**ZMO1703, Ubiquinone biosynthesis hydroxylase, UbiH/UbiF/VisC/COQ6 family, Zymomonas mobilis**

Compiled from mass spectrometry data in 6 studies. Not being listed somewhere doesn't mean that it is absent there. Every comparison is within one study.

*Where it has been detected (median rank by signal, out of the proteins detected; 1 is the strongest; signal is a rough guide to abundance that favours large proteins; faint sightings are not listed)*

  cultured cells: no. 640 of 1500 (6 studies, 470 to 780)

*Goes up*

  cellobiose-adapted growth vs glucose growth [cell pellets of Zymomonas mobilis ZM4 expressing Caulobacter crescentus glycosyl hydrolase GH3]: 1.9x (n=3)
  cellobiose-adapted growth vs glucose growth [extracellular fraction (culture supernatant) of Zymomonas mobilis ZM4 expressing Caulobacter crescentus glycosyl hydrolase GH3]: 2.7x (n=3)
  0.15 M isobutanol vs untreated minimal medium [Zymomonas mobilis ZM4 cultures grown anaerobically]: 1.6x (n=4)